Schizosaccharomyces pombe SPCC364.07 (Putative D-3-phosphoglycerate dehydrogenase) [P87228]

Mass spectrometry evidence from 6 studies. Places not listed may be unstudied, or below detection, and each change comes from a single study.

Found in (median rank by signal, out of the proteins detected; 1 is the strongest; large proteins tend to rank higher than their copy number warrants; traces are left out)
cultured cells; rank 76 of 1800 (4 studies, 49 to 120)

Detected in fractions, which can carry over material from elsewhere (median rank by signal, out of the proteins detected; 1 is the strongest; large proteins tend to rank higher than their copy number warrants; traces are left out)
cultured cells, culture medium; rank 220 of 2800 (1 study)

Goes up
phosphate starvation for 12 h vs phosphate-replete medium — culture medium of Schizosaccharomyces pombe cells grown in defined synthetic medium for 12 h — 2.7× (n=3)

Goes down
phosphate-free medium for 24 h vs before starvation — Schizosaccharomyces pombe whole-cell lysates — 1.5×